prpD 2-methylcitrate dehydratase in Escherichia coli [P77243]

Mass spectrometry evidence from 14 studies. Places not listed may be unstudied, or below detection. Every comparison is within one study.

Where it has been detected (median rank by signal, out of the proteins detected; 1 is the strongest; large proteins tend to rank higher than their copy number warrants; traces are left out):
* biofilm — #440 of 2100 (2 studies, 71 to 800)
* adhered cells — #520 of 1000 (1 study)

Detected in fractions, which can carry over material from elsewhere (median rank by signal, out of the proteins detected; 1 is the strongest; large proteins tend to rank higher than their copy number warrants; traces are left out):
* cultured cells, soluble high molecular weight fraction — #140 of 1800 (1 study)
* cultured cells, membranes — #300 of 1300 (1 study)

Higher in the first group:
* periplasmic hGH production (PhoA signal peptide) vs empty vector — Escherichia coli W3110 Δrha cells carrying a rhamnose-inducible expression vector, grown in LB — 2× (n=3)
* hfq deletion vs wild type — Escherichia coli K-12 MG1655 cells grown in Gutnick minimal medium and nitrogen-starved for 24 h — 2.2× (n=3)
* lon E240K suppressor vs rnpA49 parent, both at 30 C — Escherichia coli K-12 MG1655 cultures — 1.5× (n=2)
* 5x rnpA49 amplification vs rnpA49 parent, both at 30 C — Escherichia coli K-12 MG1655 cultures — 4× (n=2)
* 5x rnpA49 amplification vs rnpA49 parent, both at 40 C — Escherichia coli K-12 MG1655 cultures — 2.9× (n=2)
* K4M-derived strains (cnFDH) vs K4e parent (psFDH), during mevalonate production — formatotrophic engineered Escherichia coli strains carrying a mevalonate pathway plasmid, grown on formate and glucose — 3.6× (n=4)
* K4M* strain vs K4e parental strain, during mevalonate production — engineered formatotrophic Escherichia coli K4 strains carrying the mevalonate pathway plasmid — 4.1× (n=4)
* evolved K4Me1 vs K4e parental strain, during mevalonate production — engineered formatotrophic Escherichia coli K4 strains carrying the mevalonate pathway plasmid — 2.7× (n=4)
* evolved K4Me2 vs K4e parental strain, during mevalonate production — engineered formatotrophic Escherichia coli K4 strains carrying the mevalonate pathway plasmid — 4.3× (n=4)
* tolC ybjP double deletion vs wild type, stationary phase — Escherichia coli BW25113 cells grown in Mueller Hinton broth, stationary phase — 1.5× (n=3)

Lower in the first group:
* periplasmic hGH production (DsbA signal peptide) vs empty vector — Escherichia coli W3110 Δrha cells carrying a rhamnose-inducible expression vector, grown in LB — 1.5× (n=3)
* periplasmic hGH production (Hbp signal peptide) vs empty vector — Escherichia coli W3110 Δrha cells carrying a rhamnose-inducible expression vector, grown in LB — 4.6× (n=3)
* fur deletion vs wild type, anaerobic growth — Escherichia coli K-12 MG1655 cells grown in MOPS glucose minimal medium — 3.8× (n=3)
* fur deletion vs wild type, aerobic growth — Escherichia coli K-12 MG1655 cells grown in MOPS glucose minimal medium — 5.8× (n=3)
* aerobic vs anaerobic growth, wild type — Escherichia coli K-12 MG1655 cells grown in MOPS glucose minimal medium — 1.8× (n=3)
* 90 min outgrowth vs stationary phase (0 min) — Escherichia coli K-12 cells growing in LB — 5.3× (n=2)
* stationary phase (22 h) vs exponential phase (3 h) — Escherichia coli BLR(DE3) cells grown in Luria Bertani broth — 6.4× (n=5)
* 0.05 mM IPTG vs no IPTG, phaB plasmid — engineered E. coli strain MX203 cultures — quantified only in phaB uninduced (n=3)